**N-Glycolylneuraminic acid**

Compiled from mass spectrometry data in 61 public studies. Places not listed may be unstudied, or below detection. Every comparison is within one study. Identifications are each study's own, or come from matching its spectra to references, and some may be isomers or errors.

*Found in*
• blood serum (Mus musculus)  11 studies
• liver (Mus musculus)  8 studies
• blood plasma (Mus musculus)  7 studies
• lung (Mus musculus)  4 studies
• bone marrow-derived macrophages (Mus musculus)  3 studies
• skeletal muscle (Bos taurus)  2 studies
• kidney (Mus musculus)  2 studies
• cecal contents (Mus musculus)  2 studies
• heart (Mus musculus)  2 studies
• colon (Mus musculus)  2 studies
• spleen (Mus musculus)  2 studies
• gastrocnemius muscle (Mus musculus)  2 studies
• right ventricle (Rattus norvegicus)  2 studies
• larva (Danio rerio)  1 study
• fibroblasts (Homo sapiens)  1 study
• feces (Homo sapiens)  1 study
• fallopian tube epithelial cells (Homo sapiens)  1 study
• ovarian cancer cells (Homo sapiens)  1 study
• blood serum (Homo sapiens)  1 study
• red blood cells (Homo sapiens)  1 study
• placenta (Mus musculus)  1 study
• cecal contents (Mus musculus with Clostridioides difficile)  1 study
• small intestine contents (Mus musculus)  1 study
• skeletal muscle (Mus musculus)  1 study
• soft tissue sarcoma (Mus musculus)  1 study
• blood plasma (Mus musculus with Plasmodium chabaudi)  1 study
• macrophages (Mus musculus)  1 study
• macrophages (Mus musculus with Homo sapiens)  1 study
• red blood cells (Mus musculus)  1 study
• duodenum (Mus musculus)  1 study
• skeletal muscle (tibialis anterior) (Mus musculus)  1 study
• skeletal muscle (upper arm) (Mus musculus)  1 study
• cecum (Mus musculus)  1 study
• tumor-infiltrating neutrophils (Mus musculus)  1 study
• spleen B cells (Mus musculus)  1 study
• blood CD8+ T cells (Mus musculus)  1 study
• cultured kidney cells (Mus musculus)  1 study
• colon contents (Mus musculus)  1 study
• small intestine (Mus musculus)  1 study
• colon mucosa (Mus musculus)  1 study
• CAR-T cells (Mus musculus)  1 study
• CD8 CAR-T cells (Mus musculus)  1 study
• bronchoalveolar lavage fluid (Mus musculus)  1 study
• bone marrow-derived macrophages (Mus musculus with Escherichia coli)  1 study
• extensor digitorum longus muscle (Mus musculus)  1 study
• soleus muscle (Mus musculus)  1 study
• rumen fluid (Ovis aries)  1 study
• liver (Rattus norvegicus)  1 study
• blood plasma (Rattus norvegicus)  1 study
• feces (microbial community with Mus musculus)  1 study

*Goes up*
• blood plasma of mice | 11 Gy irradiation vs not irradiated, iron-loaded | 1.7-fold (n=5)
• serum of adult male C57BL/6J mice | ozone vs air exposure, both on normal drinking water | 1.7-fold (n=8)
• serum of adult mice after cecal ligation and puncture vs serum of adult mice after sham surgery | cecal ligation and puncture vs sham surgery, both gavaged with 12C-serine | 270-fold (n=4)
• serum of adult mice after cecal ligation and puncture vs serum of adult mice after sham surgery | cecal ligation and puncture vs sham surgery, both gavaged with 13C-serine | 140-fold (n=4)
• luminal contents of the cecum of C57BL/6 mice | amoxicillin vs vehicle | 6.8-fold (n=6)
• luminal contents of the colon of C57BL/6 mice | amoxicillin vs vehicle | 4.8-fold (n=5)
• luminal contents of the distal small intestine of C57BL/6 mice | amoxicillin vs vehicle | 5-fold (n=6)
• gastrocnemius muscle of aged (78-week-old) male mice | KPC tumor-bearing vs saline control, aged mice | 2.7-fold (n=5)
• gastrocnemius muscle of young (8-week-old) male mice | KPC tumor-bearing vs saline control, young mice | 3-fold (n=5)
• heart of adult mice | 11 Gy irradiation vs no irradiation, both saline-infused | 2-fold (n=4)
• kidney of adult male C57BL/6 mice | ischemia-reperfusion injury vs sham | 3.5-fold (n=4)
• luminal contents of the mid small intestine of C57BL/6 mice | amoxicillin vs vehicle | 4.3-fold (n=6)
• spleen of mice | 7 Gy irradiation vs not irradiated, both saline-infused | 1.8-fold (n=4)
• spleen of mice | 8 Gy irradiation vs not irradiated, both saline-infused | 1.8-fold (n=4)
• spleen of mice | 9 Gy irradiation vs not irradiated, both saline-infused | 1.7-fold (n=4)
• spleen of mice | 10 Gy irradiation vs not irradiated, both saline-infused | 1.9-fold (n=4); this study has 5 more such comparisons
• splenic B cells isolated from mice | SCAP knockout vs wild type, anti-CD40 24 h | 1.6-fold (n=4)

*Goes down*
• bone marrow-derived macrophages from mice, cultured with L929-conditioned medium | LPS priming and ATP stimulation vs untreated | 25-fold (n=4)
• bone marrow-derived macrophages from mice | killed Citrobacter rodentium (4 h) vs untreated | 1.7-fold (n=4)
• bone marrow-derived macrophages from mice | killed Pseudomonas aeruginosa (4 h) vs untreated | 1.8-fold (n=4)
• cultured human fibroblasts from patients | 5 days low serum vs standard culture, patient fibroblasts | 13-fold (n=7)
• cultured human fibroblasts from patients | 5 days low serum vs standard culture, control fibroblasts | 18-fold (n=7)